## Plpp7 – Inactive phospholipid phosphatase 7 in Mus musculus

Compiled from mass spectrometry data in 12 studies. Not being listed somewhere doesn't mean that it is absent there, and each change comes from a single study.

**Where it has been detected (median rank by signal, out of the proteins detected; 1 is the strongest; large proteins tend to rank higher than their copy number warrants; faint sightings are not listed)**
* forebrain excitatory neurons  no. 2500 of 4700 (1 study)
* skeletal muscle  no. 3100 of 6600 (2 studies, 2700 to 3500)
* cardiomyocytes  no. 3200 of 5500 (1 study)
* hippocampus  no. 3800 of 6800 (1 study)
* heart left ventricle  no. 3400 of 5100 (1 study)
* cortex  no. 4000 of 6700 (1 study)

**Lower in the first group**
* 4 weeks vs 1 week of age, in brain of C57BL/6J mice: 1.6x (n=9)
* T-cadherin siRNA vs control siRNA, in C2C12 mouse myotubes: 1.8x (n=4)
* NMDA-induced chemical LTD vs untreated, in primary cortical neurons cultured from E16.5 C57BL/6 mouse embryos: 1.9x (n=4)
* Pkp2 conditional knockout vs control, in right ventricle of mice: 1.6x (n=5)

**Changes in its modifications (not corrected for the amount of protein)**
* S43 phosphorylation (Q91WB2): compound 258 (2 h) vs vehicle (2 h), in muscle bundles of mice: 4.3x higher (n=5)
* S43 phosphorylation (Q91WB2): compound 258 (30 min) vs vehicle (30 min), in muscle bundles of mice: 4.5x higher (n=5)
* S62 phosphorylation (Q91WB2): 32 °C vs 37 °C, both in 350 mOsm/l medium, in quiescent primary lung fibroblasts from mice, grown to confluence in culture: 1.4x higher (n=2)